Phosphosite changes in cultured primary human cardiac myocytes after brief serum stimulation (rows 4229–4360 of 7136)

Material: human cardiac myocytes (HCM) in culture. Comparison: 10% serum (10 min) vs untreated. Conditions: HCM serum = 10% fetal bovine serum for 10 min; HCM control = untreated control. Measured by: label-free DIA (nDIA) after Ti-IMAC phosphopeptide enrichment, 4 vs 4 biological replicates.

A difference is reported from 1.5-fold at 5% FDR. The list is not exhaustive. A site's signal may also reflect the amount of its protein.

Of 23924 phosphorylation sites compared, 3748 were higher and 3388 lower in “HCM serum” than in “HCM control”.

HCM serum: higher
{"gene": "GOLGB1", "residue": "S3010", "accession": "Q14789", "fold": "2.7x", "same_direction_in": "4/4"}
{"gene": "TJP2", "residue": "S150", "accession": "Q9UDY2", "fold": "2.7x", "same_direction_in": "4/4"}
{"gene": "SBF1", "residue": "S1749", "accession": "O95248", "fold": "2.7x", "same_direction_in": "4/4"}
{"gene": "ABRAXAS2", "residue": "S280", "accession": "Q15018", "fold": "2.7x", "same_direction_in": "4/4"}
{"gene": "PLEKHA4", "residue": "S723", "accession": "Q9H4M7", "fold": "2.7x", "same_direction_in": "4/4"}
{"gene": "OBSL1", "residue": "S120", "accession": "O75147", "fold": "2.7x", "same_direction_in": "4/4"}
{"gene": "C2orf49", "residue": "S193", "accession": "Q9BVC5", "fold": "2.7x", "same_direction_in": "4/4"}
{"gene": "ARID5B", "residue": "S566", "accession": "Q14865", "fold": "2.7x", "same_direction_in": "4/4"}
{"gene": "BCR", "residue": "Y177", "accession": "P11274", "fold": "2.7x", "same_direction_in": "4/4"}
{"gene": "DCTN4", "residue": "S196", "accession": "Q9UJW0", "fold": "2.7x", "same_direction_in": "4/4"}
{"gene": "PXN", "residue": "Y118", "accession": "P49023", "fold": "2.7x", "same_direction_in": "4/4"}
{"gene": "PRRC2B", "residue": "S1153", "accession": "Q5JSZ5", "fold": "2.7x", "same_direction_in": "4/4"}
{"gene": "TRPS1", "residue": "T751", "accession": "Q9UHF7", "fold": "2.7x", "same_direction_in": "4/4"}
{"gene": "MAP4K2", "residue": "S328", "accession": "Q12851", "fold": "2.7x", "same_direction_in": "4/4"}
{"gene": "YJU2B", "residue": "S300", "accession": "P13994", "fold": "2.7x", "same_direction_in": "4/4"}
{"gene": "AFDN", "residue": "S1721", "accession": "P55196", "fold": "2.7x", "same_direction_in": "4/4"}
{"gene": "TRPS1", "residue": "S14", "accession": "Q9UHF7", "fold": "2.7x", "same_direction_in": "4/4"}
{"gene": "GPRIN1", "residue": "T877", "accession": "Q7Z2K8", "fold": "2.7x", "same_direction_in": "4/4"}
{"gene": "NEDD4L", "residue": "S475", "accession": "Q96PU5", "fold": "2.7x", "same_direction_in": "4/4"}
{"gene": "TRAF7", "residue": "S17", "accession": "Q6Q0C0", "fold": "2.7x", "same_direction_in": "4/4"}
{"gene": "TCOF1", "residue": "T533", "accession": "Q13428", "fold": "2.7x", "same_direction_in": "4/4"}
{"gene": "DSN1", "residue": "S109", "accession": "Q9H410", "fold": "2.7x", "same_direction_in": "4/4"}
{"gene": "ADD3", "residue": "T12", "accession": "Q9UEY8", "fold": "2.7x", "same_direction_in": "4/4"}
{"gene": "DENND2B", "residue": "S622", "accession": "P78524", "fold": "2.7x", "same_direction_in": "4/4"}
{"gene": "IRS1", "residue": "S330", "accession": "P35568", "fold": "2.7x", "same_direction_in": "4/4"}
{"gene": "ARID1A", "residue": "S382", "accession": "O14497", "fold": "2.7x", "same_direction_in": "4/4"}
{"gene": "CIC", "residue": "S2203", "accession": "Q96RK0", "fold": "2.7x", "same_direction_in": "4/4"}
{"gene": "PLEKHH2", "residue": "S459", "accession": "Q8IVE3", "fold": "2.7x", "same_direction_in": "4/4"}
{"gene": "KCNS2", "residue": "S475", "accession": "Q9ULS6", "fold": "2.7x", "same_direction_in": "4/4"}
{"gene": "PDLIM1", "residue": "S90", "accession": "O00151", "fold": "2.7x", "same_direction_in": "4/4"}
{"gene": "DGAT1", "residue": "S14", "accession": "O75907", "fold": "2.7x", "same_direction_in": "4/4"}
{"gene": "KIF26B", "residue": "S1613", "accession": "Q2KJY2", "fold": "2.7x", "same_direction_in": "4/4"}
{"gene": "CTNNB1", "residue": "S179", "accession": "P35222", "fold": "2.7x", "same_direction_in": "4/4"}
{"gene": "OPTN", "residue": "S526", "accession": "Q96CV9", "fold": "2.7x", "same_direction_in": "4/4"}
{"gene": "ATXN2", "residue": "S207", "accession": "Q99700", "fold": "2.7x", "same_direction_in": "4/4"}
{"gene": "BET1L", "residue": "S37", "accession": "Q9NYM9", "fold": "2.7x", "same_direction_in": "4/4"}
{"gene": "MAP7D3", "residue": "S524", "accession": "Q8IWC1", "fold": "2.7x", "same_direction_in": "4/4"}
{"gene": "MINDY1", "residue": "S103", "accession": "Q8N5J2", "fold": "2.7x", "same_direction_in": "4/4"}
{"gene": "PCM1", "residue": "S93", "accession": "Q15154", "fold": "2.7x", "same_direction_in": "4/4"}
{"gene": "ZZEF1", "residue": "S1540", "accession": "O43149", "fold": "2.6x", "same_direction_in": "4/4"}
{"gene": "ZZEF1", "residue": "S1537", "accession": "O43149", "fold": "2.6x", "same_direction_in": "4/4"}
{"gene": "DENND4C", "residue": "S1346", "accession": "Q5VZ89", "fold": "2.6x", "same_direction_in": "4/4"}
{"gene": "SZT2", "residue": "S1642", "accession": "Q5T011", "fold": "2.6x", "same_direction_in": "4/4"}
{"gene": "PHLDB2", "residue": "S563", "accession": "Q86SQ0", "fold": "2.6x", "same_direction_in": "4/4"}
{"gene": "CDC42EP2", "residue": "S141", "accession": "O14613", "fold": "2.6x", "same_direction_in": "4/4"}
{"gene": "MBD1", "residue": "T570", "accession": "Q9UIS9", "fold": "2.6x", "same_direction_in": "4/4"}
{"gene": "PTPN13", "residue": "S926", "accession": "Q12923", "fold": "2.6x", "same_direction_in": "4/4"}
{"gene": "SIPA1", "residue": "S912", "accession": "Q96FS4", "fold": "2.6x", "same_direction_in": "4/4"}
{"gene": "GLIS1", "residue": "S460", "accession": "Q8NBF1", "fold": "2.6x", "same_direction_in": "4/4"}
{"gene": "RHPN2", "residue": "S639", "accession": "Q8IUC4", "fold": "2.6x", "same_direction_in": "4/4"}
{"gene": "RAB11FIP3", "residue": "S52", "accession": "O75154", "fold": "2.6x", "same_direction_in": "4/4"}
{"gene": "ZNF281", "residue": "S651", "accession": "Q9Y2X9", "fold": "2.6x", "same_direction_in": "4/4"}
{"gene": "GTF2I", "residue": "S210", "accession": "P78347", "fold": "2.6x", "same_direction_in": "4/4"}
{"gene": "RNF10", "residue": "S128", "accession": "Q8N5U6", "fold": "2.6x", "same_direction_in": "4/4"}
{"gene": "PIK3C2A", "residue": "S329", "accession": "O00443", "fold": "2.6x", "same_direction_in": "4/4"}
{"gene": "SRSF11", "residue": "S209", "accession": "Q05519", "fold": "2.6x", "same_direction_in": "4/4"}
{"gene": "MGA", "residue": "S1422", "accession": "Q8IWI9", "fold": "2.6x", "same_direction_in": "4/4"}
{"gene": "PWP1", "residue": "S485", "accession": "Q13610", "fold": "2.6x", "same_direction_in": "4/4"}
{"gene": "CCS", "residue": "S80", "accession": "O14618", "fold": "2.6x", "same_direction_in": "4/4"}
{"gene": "FBXO38", "residue": "S740", "accession": "Q6PIJ6", "fold": "2.6x", "same_direction_in": "4/4"}
{"gene": "PTPN2", "residue": "S298", "accession": "P17706", "fold": "2.6x", "same_direction_in": "4/4"}
{"gene": "JPT2", "residue": "S132", "accession": "Q9H910", "fold": "2.6x", "same_direction_in": "4/4"}
{"gene": "ASAP2", "residue": "S722", "accession": "O43150", "fold": "2.6x", "same_direction_in": "4/4"}
{"gene": "ARL6IP6", "residue": "S80", "accession": "Q8N6S5", "fold": "2.6x", "same_direction_in": "4/4"}
{"gene": "MTDH", "residue": "T143", "accession": "Q86UE4", "fold": "2.6x", "same_direction_in": "4/4"}
{"gene": "ZC3H3", "residue": "S383", "accession": "Q8IXZ2", "fold": "2.6x", "same_direction_in": "4/4"}

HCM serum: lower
{"gene_name": "CARMIL1", "residue": "S1068", "protein_id": "Q5VZK9", "fold": "2.3x", "same_direction_in": "4/4"}
{"gene_name": "PRPSAP2", "residue": "T5", "protein_id": "O60256", "fold": "2.3x", "same_direction_in": "4/4"}
{"gene_name": "MAP3K20", "residue": "S268", "protein_id": "Q9NYL2", "fold": "2.3x", "same_direction_in": "4/4"}
{"gene_name": "RAPH1", "residue": "S845", "protein_id": "Q70E73", "fold": "2.3x", "same_direction_in": "4/4"}
{"gene_name": "ARVCF", "residue": "S606", "protein_id": "O00192", "fold": "2.3x", "same_direction_in": "4/4"}
{"gene_name": "GAS2L1", "residue": "S394", "protein_id": "Q99501", "fold": "2.3x", "same_direction_in": "4/4"}
{"gene_name": "CRIP2", "residue": "S115", "protein_id": "P52943", "fold": "2.3x", "same_direction_in": "4/4"}
{"gene_name": "PDLIM5", "residue": "T80", "protein_id": "Q96HC4", "fold": "2.3x", "same_direction_in": "4/4"}
{"gene_name": "BRF2", "residue": "S353", "protein_id": "Q9HAW0", "fold": "2.3x", "same_direction_in": "4/4"}
{"gene_name": "SVIL", "residue": "S296", "protein_id": "O95425", "fold": "2.3x", "same_direction_in": "4/4"}
{"gene_name": "CIC", "residue": "S1210", "protein_id": "Q96RK0", "fold": "2.3x", "same_direction_in": "4/4"}
{"gene_name": "RPS2", "residue": "S77", "protein_id": "P15880", "fold": "2.3x", "same_direction_in": "4/4"}
{"gene_name": "SRRM2", "residue": "S2121", "protein_id": "Q9UQ35", "fold": "2.3x", "same_direction_in": "4/4"}
{"gene_name": "SLC39A14", "residue": "S311", "protein_id": "Q15043", "fold": "2.3x", "same_direction_in": "4/4"}
{"gene_name": "SARM1", "residue": "S54", "protein_id": "Q6SZW1", "fold": "2.3x", "same_direction_in": "4/4"}
{"gene_name": "MAP3K1", "residue": "S1018", "protein_id": "Q13233", "fold": "2.3x", "same_direction_in": "4/4"}
{"gene_name": "MIA2", "residue": "S1167", "protein_id": "Q96PC5", "fold": "2.3x", "same_direction_in": "4/4"}
{"gene_name": "PLEC", "residue": "T4553", "protein_id": "Q15149", "fold": "2.3x", "same_direction_in": "4/4"}
{"gene_name": "AHNAK", "residue": "S3326", "protein_id": "Q09666", "fold": "2.3x", "same_direction_in": "4/4"}
{"gene_name": "MAST4", "residue": "S2460", "protein_id": "O15021", "fold": "2.3x", "same_direction_in": "4/4"}
{"gene_name": "MAP4", "residue": "S793", "protein_id": "P27816", "fold": "2.3x", "same_direction_in": "4/4"}
{"gene_name": "SRGAP2", "residue": "S1013", "protein_id": "O75044", "fold": "2.3x", "same_direction_in": "4/4"}
{"gene_name": "HNRNPD", "residue": "T127", "protein_id": "Q14103", "fold": "2.3x", "same_direction_in": "4/4"}
{"gene_name": "BHLHE40", "residue": "S383", "protein_id": "O14503", "fold": "2.3x", "same_direction_in": "4/4"}
{"gene_name": "DVL1", "residue": "S51", "protein_id": "O14640", "fold": "2.3x", "same_direction_in": "4/4"}
{"gene_name": "VPS13D", "residue": "S1573", "protein_id": "Q5THJ4", "fold": "2.3x", "same_direction_in": "4/4"}
{"gene_name": "ACAP2", "residue": "S775", "protein_id": "Q15057", "fold": "2.3x", "same_direction_in": "4/4"}
{"gene_name": "CNTLN", "residue": "S22", "protein_id": "Q9NXG0", "fold": "2.3x", "same_direction_in": "4/4"}
{"gene_name": "NHSL1", "residue": "S328", "protein_id": "Q5SYE7", "fold": "2.3x", "same_direction_in": "4/4"}
{"gene_name": "USP13", "residue": "S14", "protein_id": "Q92995", "fold": "2.3x", "same_direction_in": "4/4"}
{"gene_name": "AHNAK2", "residue": "S3491", "protein_id": "Q8IVF2", "fold": "2.3x", "same_direction_in": "4/4"}
{"gene_name": "MKNK2", "residue": "S437", "protein_id": "Q9HBH9", "fold": "2.3x", "same_direction_in": "4/4"}
{"gene_name": "VPS50", "residue": "S19", "protein_id": "Q96JG6", "fold": "2.3x", "same_direction_in": "4/4"}
{"gene_name": "ZC3H3", "residue": "S864", "protein_id": "Q8IXZ2", "fold": "2.3x", "same_direction_in": "4/4"}
{"gene_name": "PIEZO1", "residue": "S1396", "protein_id": "Q92508", "fold": "2.3x", "same_direction_in": "4/4"}
{"gene_name": "SETD2", "residue": "S676", "protein_id": "Q9BYW2", "fold": "2.3x", "same_direction_in": "4/4"}
{"gene_name": "ATG9A", "residue": "S656", "protein_id": "Q7Z3C6", "fold": "2.3x", "same_direction_in": "4/4"}
{"gene_name": "SENP3", "residue": "S26", "protein_id": "Q9H4L4", "fold": "2.3x", "same_direction_in": "4/4"}
{"gene_name": "HECTD1", "residue": "S1544", "protein_id": "Q9ULT8", "fold": "2.3x", "same_direction_in": "4/4"}
{"gene_name": "RBL2", "residue": "S982", "protein_id": "Q08999", "fold": "2.3x", "same_direction_in": "4/4"}
{"gene_name": "NFIA", "residue": "S300", "protein_id": "Q12857", "fold": "2.3x", "same_direction_in": "4/4"}
{"gene_name": "KMT2D", "residue": "S1151", "protein_id": "O14686", "fold": "2.3x", "same_direction_in": "4/4"}
{"gene_name": "HUWE1", "residue": "T3171", "protein_id": "Q7Z6Z7", "fold": "2.3x", "same_direction_in": "4/4"}
{"gene_name": "PEAK1", "residue": "S792", "protein_id": "Q9H792", "fold": "2.3x", "same_direction_in": "4/4"}
{"gene_name": "AFAP1", "residue": "S282", "protein_id": "Q8N556", "fold": "2.3x", "same_direction_in": "4/4"}
{"gene_name": "PAK4", "residue": "S267", "protein_id": "O96013", "fold": "2.3x", "same_direction_in": "4/4"}
{"gene_name": "KIZ", "residue": "S623", "protein_id": "Q2M2Z5", "fold": "2.3x", "same_direction_in": "4/4"}
{"gene_name": "RPS28", "residue": "S23", "protein_id": "P62857", "fold": "2.3x", "same_direction_in": "4/4"}
{"gene_name": "WDR33", "residue": "S7", "protein_id": "Q9C0J8", "fold": "2.3x", "same_direction_in": "4/4"}
{"gene_name": "GIGYF1", "residue": "S538", "protein_id": "O75420", "fold": "2.3x", "same_direction_in": "4/4"}
{"gene_name": "PEAK1", "residue": "T539", "protein_id": "Q9H792", "fold": "2.3x", "same_direction_in": "4/4"}
{"gene_name": "MKI67", "residue": "S1937", "protein_id": "P46013", "fold": "2.3x", "same_direction_in": "4/4"}
{"gene_name": "MKI67", "residue": "S2420", "protein_id": "P46013", "fold": "2.3x", "same_direction_in": "4/4"}
{"gene_name": "ANXA5", "residue": "S298", "protein_id": "P08758", "fold": "2.3x", "same_direction_in": "4/4"}
{"gene_name": "ATP10D", "residue": "S977", "protein_id": "Q9P241", "fold": "2.3x", "same_direction_in": "4/4"}
{"gene_name": "AHNAK", "residue": "S5310", "protein_id": "Q09666", "fold": "2.3x", "same_direction_in": "4/4"}
{"gene_name": "ARID1A", "residue": "S730", "protein_id": "O14497", "fold": "2.3x", "same_direction_in": "4/4"}
{"gene_name": "STK3", "residue": "S406", "protein_id": "Q13188", "fold": "2.3x", "same_direction_in": "4/4"}
{"gene_name": "ULK1", "residue": "S469", "protein_id": "O75385", "fold": "2.3x", "same_direction_in": "4/4"}
{"gene_name": "AHNAK2", "residue": "S2666", "protein_id": "Q8IVF2", "fold": "2.3x", "same_direction_in": "4/4"}
{"gene_name": "AHNAK2", "residue": "S1185", "protein_id": "Q8IVF2", "fold": "2.3x", "same_direction_in": "4/4"}
{"gene_name": "ABI2", "residue": "S368", "protein_id": "Q9NYB9", "fold": "2.3x", "same_direction_in": "4/4"}
{"gene_name": "DENND1A", "residue": "S473", "protein_id": "Q8TEH3", "fold": "2.3x", "same_direction_in": "4/4"}
{"gene_name": "ATF2", "residue": "S62", "protein_id": "P15336", "fold": "2.3x", "same_direction_in": "4/4"}
{"gene_name": "TNS1", "residue": "S1032", "protein_id": "Q9HBL0", "fold": "2.3x", "same_direction_in": "4/4"}
{"gene_name": "POM121C", "residue": "S186", "protein_id": "A8CG34", "fold": "2.3x", "same_direction_in": "4/4"}